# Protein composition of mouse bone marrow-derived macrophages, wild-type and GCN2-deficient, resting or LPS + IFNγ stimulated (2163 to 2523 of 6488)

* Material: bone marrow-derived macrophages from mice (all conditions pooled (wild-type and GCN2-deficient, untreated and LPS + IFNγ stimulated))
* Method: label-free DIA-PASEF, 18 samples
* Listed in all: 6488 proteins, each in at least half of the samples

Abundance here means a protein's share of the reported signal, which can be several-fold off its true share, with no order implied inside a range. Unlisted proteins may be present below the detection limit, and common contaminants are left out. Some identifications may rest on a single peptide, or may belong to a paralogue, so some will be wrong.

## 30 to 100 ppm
* Abcb1b ATP-dependent translocase ABCB1
* Abcd1 ATP-binding cassette sub-family D member 1
* Abcf2 ATP-binding cassette sub-family F member 2
* Abraxas2 BRISC complex subunit Abraxas 2
* Acot8 Acyl-coenzyme A thioesterase 8
* Acsl5 Long-chain-fatty-acid--CoA ligase 5
* Afg3l2 Mitochondrial inner membrane m-AAA protease component AFG3L2
* Ago2 Protein argonaute-2
* Agps Alkyldihydroxyacetonephosphate synthase, peroxisomal
* Aifm2 Ferroptosis suppressor protein 1
* Aip AH receptor-interacting protein
* Akt1 RAC-alpha serine/threonine-protein kinase
* Aldh1l1 Cytosolic 10-formyltetrahydrofolate dehydrogenase
* Ap1s1 AP-1 complex subunit sigma-1A
* Ap3s1 AP-3 complex subunit sigma-1
* Ap5z1 AP-5 complex subunit zeta-1
* Apaf1 Apoptotic protease-activating factor 1
* Apobec1 C->U-editing enzyme APOBEC-1
* Arfgap2 ADP-ribosylation factor GTPase-activating protein 2
* Arfgef1 Brefeldin A-inhibited guanine nucleotide-exchange protein 1
* Arfip1 Arfaptin-1
* Arih1 E3 ubiquitin-protein ligase ARIH1
* Armc10 Armadillo repeat-containing protein 10
* Asns Asparagine synthetase [glutamine-hydrolyzing]
* Atg12 Ubiquitin-like protein ATG12
* Atg3 Ubiquitin-like-conjugating enzyme ATG3
* Atp13a1 Endoplasmic reticulum transmembrane helix translocase
* Babam2 BRISC and BRCA1-A complex member 2
* Bcap31 B-cell receptor-associated protein 31
* Bcl2l1 Bcl-2-like protein 1
* Bclaf1 Bcl-2-associated transcription factor 1
* Bphl Serine hydrolase BPHL
* Bri3bp BRI3-binding protein
* Btk Tyrosine-protein kinase BTK
* Camk1d Calcium/calmodulin-dependent protein kinase type 1D
* Card19 Caspase recruitment domain-containing protein 19
* Card9 Caspase recruitment domain-containing protein 9
* Cc2d1b Coiled-coil and C2 domain-containing protein 1B
* Cd274 Programmed cell death 1 ligand 1
* Cd2ap CD2-associated protein
* Cdk11b Cyclin-dependent kinase 11B
* Cdk6 Cyclin-dependent kinase 6
* Celf1 CUGBP Elav-like family member 1
* Celf2 CUGBP Elav-like family member 2
* Cert1 Ceramide transfer protein
* Chd8 Chromodomain-helicase-DNA-binding protein 8
* Cherp Calcium homeostasis endoplasmic reticulum protein
* Chmp7 Charged multivesicular body protein 7
* Clip2 CAP-Gly domain-containing linker protein 2
* Cluh Clustered mitochondria protein homolog
* Cmtm6 CKLF-like MARVEL transmembrane domain-containing protein 6
* Cmtm7 CKLF-like MARVEL transmembrane domain-containing protein 7
* Coasy Bifunctional coenzyme A synthase
* Col1a2 Collagen alpha-2(I) chain
* Commd8 COMM domain-containing protein 8
* Coq10a Coenzyme Q10A
* Cpsf7 Cleavage and polyadenylation specificity factor subunit 7
* Cr1l Complement component receptor 1-like protein
* Crat Carnitine O-acetyltransferase
* Crlf3 Cytokine receptor-like factor 3
* Cryzl1 Quinone oxidoreductase-like protein 1
* Csf2ra Granulocyte-macrophage colony-stimulating factor receptor subunit alpha
* Csnk1a1 Casein kinase I isoform alpha
* Cstf2 Cleavage stimulation factor subunit 2
* Ctnnbl1 Beta-catenin-like protein 1
* Cul2 Cullin-2
* Cul5 Cullin-5
* Cyp20a1 Cytochrome P450 20A1
* Cyria CYFIP-related Rac1 interactor A
* Dbt Lipoamide acyltransferase component of branched-chain alpha-keto acid dehydrogenase complex, mitochondrial
* Dera Deoxyribose-phosphate aldolase
* Dhrs7b Dehydrogenase/reductase SDR family member 7B
* Dhx38 RNA helicase
* Dip2a Disco-interacting protein 2 homolog A
* Dnajb1 DnaJ homolog subfamily B member 1
* Dnajc10 DnaJ homolog subfamily C member 10
* Dnajc8 DnaJ homolog subfamily C member 8
* Dnmt1 DNA (cytosine-5)-methyltransferase 1
* Dock11 Dedicator of cytokinesis protein 11
* Dock7 Dedicator of cytokinesis protein 7
* Dpm3 Dolichol-phosphate mannosyltransferase subunit 3
* Dpysl3 Dihydropyrimidinase-related protein 3
* Dynlrb1 Dynein light chain roadblock-type 1
* Echdc1 Ethylmalonyl-CoA decarboxylase
* Eci1 Enoyl-CoA delta isomerase 1, mitochondrial
* Eef1e1 Eukaryotic translation elongation factor 1 epsilon-1
* Eif2b5 Translation initiation factor eIF2B subunit epsilon
* Eipr1 EARP and GARP complex-interacting protein 1
* Eloc Elongin-C
* Elp1 Elongator complex protein 1
* Emc2 ER membrane protein complex subunit 2
* Emc3 ER membrane protein complex subunit 3
* Emc7 Endoplasmic reticulum membrane protein complex subunit 7
* Engase Cytosolic endo-beta-N-acetylglucosaminidase
* Entpd1 Ectonucleoside triphosphate diphosphohydrolase 1
* Epb41 Protein 4.1
* Epsti1 Epithelial-stromal interaction protein 1
* Ergic1 Endoplasmic reticulum-Golgi intermediate compartment protein 1
* Erlin1 Erlin-1
* Esyt2 Extended synaptotagmin-2
* Evi2b Protein EVI2B
* Exoc1 Exocyst complex component 1
* Exoc2 Exocyst complex component 2
* Fam177a1 Protein FAM177A1
* Fbxo6 F-box only protein 6
* Fis1 Mitochondrial fission 1 protein
* Flot2 Flotillin-2
* Fmr1 Fragile X messenger ribonucleoprotein 1
* Fubp3 Far upstream element (FUSE)-binding protein 3
* Gak Cyclin-G-associated kinase
* Gbp7 Guanylate-binding protein 7
* Gcsh Glycine cleavage system H protein, mitochondrial
* Gfpt1 Glutamine--fructose-6-phosphate aminotransferase [isomerizing] 1
* Gga1 ADP-ribosylation factor-binding protein GGA1
* Gga3 ADP-ribosylation factor-binding protein GGA3
* Glrx5 Glutaredoxin-related protein 5, mitochondrial
* Gng5 Guanine nucleotide-binding protein G(I)/G(S)/G(O) subunit gamma-5
* Gosr2 Golgi SNAP receptor complex member 2
* Gpld1 Glycosyl-phosphatidylinositol-specific phospholipase D
* Gpr137b Integral membrane protein GPR137B
* Gripap1 GRIP1-associated protein 1
* Gtpbp4 GTP-binding protein 4
* Hacd3 Very-long-chain (3R)-3-hydroxyacyl-CoA dehydratase 3
* Helz2 3'-5' exoribonuclease HELZ2
* Hibch 3-hydroxyisobutyryl-CoA hydrolase, mitochondrial
* Hint2 Adenosine 5'-monophosphoramidase HINT2
* Hsbp1 Heat shock factor-binding protein 1
* Hsdl1 Inactive hydroxysteroid dehydrogenase-like protein 1
* Huwe1 E3 ubiquitin-protein ligase HUWE1
* Idi1 Isopentenyl-diphosphate Delta-isomerase 1
* Ifi30 Gamma-interferon-inducible lysosomal thiol reductase
* Ift74 Intraflagellar transport protein 74 homolog
* Ilf2 Interleukin enhancer-binding factor 2
* Inpp5f Phosphatidylinositide phosphatase SAC2
* Irf3 Interferon regulatory factor 3
* Irgm2 Immunity-related GTPase family M protein 2
* Jpt2 Jupiter microtubule associated homolog 2
* Kiaa0513 Uncharacterized protein KIAA0513
* Kiaa2013 Uncharacterized protein KIAA2013
* Kpna1 Importin subunit alpha-5
* Lacc1 Purine nucleoside phosphorylase LACC1
* Lactb Serine beta-lactamase-like protein LACTB, mitochondrial
* Lamtor5 Ragulator complex protein LAMTOR5
* Larp4 La-related protein 4
* Ldah Lipid droplet-associated hydrolase
* Lims1 LIM and senescent cell antigen-like-containing domain protein 1
* Lipe Hormone-sensitive lipase
* Lman2l VIP36-like protein
* Lnpk Endoplasmic reticulum junction formation protein lunapark
* Lpin2 Phosphatidate phosphatase LPIN2
* Lrrfip2 Leucine-rich repeat flightless-interacting protein 2
* Ly9 T-lymphocyte surface antigen Ly-9
* Malt1 Mucosa-associated lymphoid tissue lymphoma translocation protein 1 homolog
* Map2k4 Dual specificity mitogen-activated protein kinase kinase 4
* Mapk1ip1l MAPK-interacting and spindle-stabilizing protein-like
* Mapkapk2 MAP kinase-activated protein kinase 2
* Mark2 Serine/threonine-protein kinase MARK2
* Mcl1 Induced myeloid leukemia cell differentiation protein Mcl-1 homolog
* Mcu Calcium uniporter protein, mitochondrial
* Mcub Calcium uniporter regulatory subunit MCUb, mitochondrial
* Me2 NAD-dependent malic enzyme, mitochondrial
* Mfsd10 Major facilitator superfamily domain-containing protein 10
* Mical1 [F-actin]-monooxygenase MICAL1
* Mlkl Mixed lineage kinase domain-like protein
* Mms19 MMS19 nucleotide excision repair protein homolog
* Mob2 MOB kinase activator 2
* Mocos Molybdenum cofactor sulfurase
* Mocs3 Adenylyltransferase and sulfurtransferase MOCS3
* Mrpl37 Large ribosomal subunit protein mL37
* Mrpl45 Large ribosomal subunit protein mL45
* Msh6 DNA mismatch repair protein Msh6
* Mta3 Metastasis-associated protein MTA3
* Mtss1 Protein MTSS 1
* Myef2 Myelin expression factor 2
* Nae1 NEDD8-activating enzyme E1 regulatory subunit
* Nat2 Arylamine N-acetyltransferase 2
* Nck1 SH2/SH3 adapter protein Nck1
* Ncoa5 Nuclear receptor coactivator 5
* Ndufa12 NADH dehydrogenase [ubiquinone] 1 alpha subcomplex subunit 12
* Ndufa5 NADH dehydrogenase [ubiquinone] 1 alpha subcomplex subunit 5
* Ndufa6 NADH dehydrogenase [ubiquinone] 1 alpha subcomplex subunit 6
* Ndufa7 NADH dehydrogenase [ubiquinone] 1 alpha subcomplex subunit 7
* Ndufb1 NADH dehydrogenase [ubiquinone] 1 beta subcomplex subunit 1
* Ndufs6 NADH dehydrogenase [ubiquinone] iron-sulfur protein 6, mitochondrial
* Nek9 Serine/threonine-protein kinase Nek9
* Nfs1 Cysteine desulfurase
* Nisch Nischarin
* Nln Neurolysin, mitochondrial
* Nmt2 Glycylpeptide N-tetradecanoyltransferase 2
* Nolc1 Nucleolar and coiled-body phosphoprotein 1
* Nop58 Nucleolar protein 58
* Npl N-acetylneuraminate lyase
* Nrbp1 Nuclear receptor-binding protein
* Nrf1 Nrf1 protein
* Nt5c3a Cytosolic 5'-nucleotidase 3A
* Ntaq1 Protein N-terminal glutamine amidohydrolase
* Nup160 Nuclear pore complex protein Nup160
* Nup214 Nuclear pore complex protein Nup214
* Ogt UDP-N-acetylglucosamine--peptide N-acetylglucosaminyltransferase 110 kDa subunit
* Opa1 Dynamin-like GTPase OPA1, mitochondrial
* Oxr1 Oxidation resistance protein 1
* Paip1 Polyadenylate-binding protein-interacting protein 1
* Papss1 Bifunctional 3'-phosphoadenosine 5'-phosphosulfate synthase 1
* Parp12 Protein mono-ADP-ribosyltransferase PARP12
* Pctp Phosphatidylcholine transfer protein
* Pdap1 28 kDa heat- and acid-stable phosphoprotein
* Pde3a cGMP-inhibited 3',5'-cyclic phosphodiesterase 3A
* Pelp1 Proline-, glutamic acid- and leucine-rich protein 1
* Pfdn5 Prefoldin subunit 5
* Pgam5 Serine/threonine-protein phosphatase PGAM5, mitochondrial
* Pgap1 GPI inositol-deacylase
* Pgm2l1 Glucose 1,6-bisphosphate synthase
* Phf11 PHD finger protein 11
* Pi4ka Phosphatidylinositol 4-kinase alpha
* Pik3cg Phosphatidylinositol 4,5-bisphosphate 3-kinase catalytic subunit gamma isoform
* Pin1 Peptidyl-prolyl cis-trans isomerase NIMA-interacting 1
* Pip5k1c Phosphatidylinositol 4-phosphate 5-kinase type-1 gamma
* Pitrm1 Presequence protease, mitochondrial
* Plekho1 Pleckstrin homology domain-containing family O member 1
* Plin3 Perilipin-3
* Plscr3 Phospholipid scramblase 3
* Pml Protein PML
* Pmpcb Mitochondrial-processing peptidase subunit beta
* Pnkp Bifunctional polynucleotide phosphatase/kinase
* Pnn Pinin
* Pnpt1 Polyribonucleotide nucleotidyltransferase 1, mitochondrial
* Poglut1 Protein O-glucosyltransferase 1
* Polr2a DNA-directed RNA polymerase II subunit RPB1
* Polr2b DNA-directed RNA polymerase II subunit RPB2
* Polr2e DNA-directed RNA polymerases I, II, and III subunit RPABC1
* Polr2l DNA-directed RNA polymerases I, II, and III subunit RPABC5
* Ppih Peptidyl-prolyl cis-trans isomerase H
* Ppm1h Protein phosphatase 1H
* Ppp1r12a Protein phosphatase 1 regulatory subunit 12A
* Ppp4r1 Serine/threonine-protein phosphatase 4 regulatory subunit 1
* Ppp5c Serine/threonine-protein phosphatase 5
* Ppp6c Serine/threonine-protein phosphatase 6 catalytic subunit
* Ppp6r1 Serine/threonine-protein phosphatase 6 regulatory subunit 1
* Ppp6r3 Serine/threonine-protein phosphatase 6 regulatory subunit 3
* Prkag1 5'-AMP-activated protein kinase subunit gamma-1
* Prpf31 U4/U6 small nuclear ribonucleoprotein Prp31
* Prxl2a Peroxiredoxin-like 2A
* Psen1 Presenilin-1
* Psenen Gamma-secretase subunit PEN-2
* Pspc1 Paraspeckle component 1
* Ptpre Receptor-type tyrosine-protein phosphatase epsilon
* Pttg1ip Pituitary tumor-transforming gene 1 protein-interacting protein
* Pura Transcriptional activator protein Pur-alpha
* Pycr2 Pyrroline-5-carboxylate reductase 2
* Rab31 Ras-related protein Rab-31
* Rab3il1 Guanine nucleotide exchange factor for Rab-3A
* Rab43 Ras-related protein Rab-43
* Rab7b Ras-related protein Rab-7b
* Rabep1 Rab GTPase-binding effector protein 1
* Rabif Guanine nucleotide exchange factor MSS4
* Ranbp3 Ran-binding protein 3
* Rcn2 Reticulocalbin-2
* Rdh13 Retinol dehydrogenase 13
* Rel Proto-oncogene c-Rel
* Rftn1 Raftlin
* Rhob Rho-related GTP-binding protein RhoB
* Ripk3 Receptor-interacting serine/threonine-protein kinase 3
* Rmdn3 Regulator of microtubule dynamics protein 3
* Rpa2 Replication protein A 32 kDa subunit
* Rpl22l1 Ribosomal protein eL22-like 1
* Rpl36a Large ribosomal subunit protein eL42
* Rpl37a Large ribosomal subunit protein eL43
* Rps10 Small ribosomal subunit protein eS10
* Rps15 40S ribosomal protein S15
* Rsl1d1 Ribosomal L1 domain-containing protein 1
* Samd9l Sterile alpha motif domain-containing protein 9-like
* Scamp3 Secretory carrier-associated membrane protein 3
* Scyl2 SCY1-like protein 2
* Sdcbp Syntenin-1
* Sec24d Sec24-related gene family, member D (S. cerevisiae)
* Sec62 Translocation protein SEC62
* Selenoi Ethanolaminephosphotransferase 1
* Serpinh1 Serpin H1
* Sf3a2 Splicing factor 3A subunit 2
* Sf3b5 Splicing factor 3B subunit 5
* Sgsh Heparan N-sulfatase
* Shoc2 Leucine-rich repeat protein SHOC-2
* Skic8 Superkiller complex protein 8
* Slc27a1 Long-chain fatty acid transport protein 1
* Slc28a2 Sodium/nucleoside cotransporter 2
* Slc31a1 High affinity copper uptake protein 1
* Slc4a2 Anion exchange protein 2
* Slc6a6 Sodium- and chloride-dependent taurine transporter
* Slc7a2 Cationic amino acid transporter 2
* Smarcc2 SWI/SNF complex subunit SMARCC2
* Smarcd2 SWI/SNF-related matrix-associated actin-dependent regulator of chromatin subfamily D member 2
* Sms Spermine synthase
* Snrpd1 Small nuclear ribonucleoprotein Sm D1
* Snx4 Sorting nexin-4
* Specc1 Cytospin-B
* Spi1 Transcription factor PU.1
* Sppl2a Signal peptide peptidase-like 2A
* Srp14 Signal recognition particle 14 kDa protein
* Srp72 Signal recognition particle subunit SRP72
* Srp9 Signal recognition particle 9 kDa protein
* Srprb Signal recognition particle receptor subunit beta
* Srrm1 Serine/arginine repetitive matrix protein 1
* Srsf10 Serine/arginine-rich splicing factor 10
* Srsf11 Serine and arginine-rich-splicing factor 11
* Stag1 Cohesin subunit SA-1
* Stk25 Serine/threonine-protein kinase 25
* Stk38 Serine/threonine-protein kinase 38
* Stx4 Syntaxin-4
* Stxbp1 Syntaxin-binding protein 1
* Stxbp5 Syntaxin-binding protein 5
* Sun2 SUN domain-containing protein 2
* Supt5h Transcription elongation factor SPT5
* Syap1 Synapse-associated protein 1
* Syngr2 Synaptogyrin-2
* Tbc1d22a TBC1 domain family member 22A
* Tfam Transcription factor A, mitochondrial
* Thoc2 THO complex subunit 2
* Thop1 Thimet oligopeptidase
* Timm44 Mitochondrial import inner membrane translocase subunit TIM44
* Timm9 Mitochondrial import inner membrane translocase subunit Tim9
* Tiprl TIP41-like protein
* Tmem104 Transmembrane protein 104
* Tmem14c Transmembrane protein 14C
* Tmem19 Transmembrane protein 19
* Tmem205 Transmembrane protein 205
* Tmem214 Transmembrane protein 214
* Tmlhe Trimethyllysine dioxygenase, mitochondrial
* Tmx2 Thioredoxin-related transmembrane protein 2
* Tmx4 Thioredoxin-related transmembrane protein 4
* Tomm5 Mitochondrial import receptor subunit TOM5 homolog
* Tor1a Torsin-1A
* Tor1aip2 Torsin-1A-interacting protein 2
* Trappc12 Trafficking protein particle complex subunit 12
* Trim25 E3 ubiquitin/ISG15 ligase TRIM25
* Trnt1 CCA tRNA nucleotidyltransferase 1, mitochondrial
* Tubg1 Tubulin gamma-1 chain
* Txndc9 Thioredoxin domain-containing protein 9
* Ube3a Ubiquitin-protein ligase E3A
* Uck1 Uridine-cytidine kinase 1
* Ufl1 E3 UFM1-protein ligase 1
* Ufsp2 Ufm1-specific protease 2
* Uprt Uracil phosphoribosyltransferase homolog
* Uqcr11 Cytochrome b-c1 complex subunit 10
* Usp25 Ubiquitin carboxyl-terminal hydrolase 25
* Usp8 Ubiquitin carboxyl-terminal hydrolase 8
* Vav3 Guanine nucleotide exchange factor VAV3
* Vcpip1 Deubiquitinating protein VCPIP1
* Vma22 Vacuolar ATPase assembly protein VMA22
* Vps45 Vacuolar protein sorting-associated protein 45
* Vps52 Vacuolar protein sorting-associated protein 52 homolog
* Vps53 Vacuolar protein sorting-associated protein 53 homolog
* Vti1a Vesicle transport through interaction with t-SNAREs homolog 1A
* Washc2 WASH complex subunit 2
* Washc4 WASH complex subunit 4
* Wdfy3 WD repeat and FYVE domain-containing protein 3
* Wdfy4 WD repeat- and FYVE domain-containing protein 4
* Wdr37 WD repeat-containing protein 37
* Wdr5 WD repeat-containing protein 5
* Wdr91 WD repeat-containing protein 91
* Xpo5 Exportin-5
* Znfx1 NFX1-type zinc finger-containing protein 1